== Sus scrofa SLC5A10 (Phosphoribosyl pyrophosphate synthase-associated protein 2 isoform 1) ==

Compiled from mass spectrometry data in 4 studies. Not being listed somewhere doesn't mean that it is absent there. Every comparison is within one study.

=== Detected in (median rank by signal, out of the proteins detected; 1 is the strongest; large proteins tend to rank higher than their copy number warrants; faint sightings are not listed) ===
- pituitary gland [no. 1100 of 6400 (1 study)]
- duodenum [no. 820 of 3500 (1 study)]
- stomach pylorus [no. 880 of 3000 (1 study)]
- proximal colon [no. 1000 of 3500 (1 study)]
- distal colon [no. 1100 of 3200 (1 study)]
- ileum [no. 1200 of 3300 (1 study)]
- jejunum [no. 1400 of 3500 (1 study)]
- cecum [no. 2200 of 3500 (1 study)]
- right ventricle [no. 2700 of 5000 (1 study)]
- left atrium [no. 2800 of 5200 (1 study)]
- right atrium [no. 2800 of 5200 (1 study)]
- left ventricle [no. 2800 of 5000 (1 study)]
- endometrium [no. 3300 of 5100 (1 study)]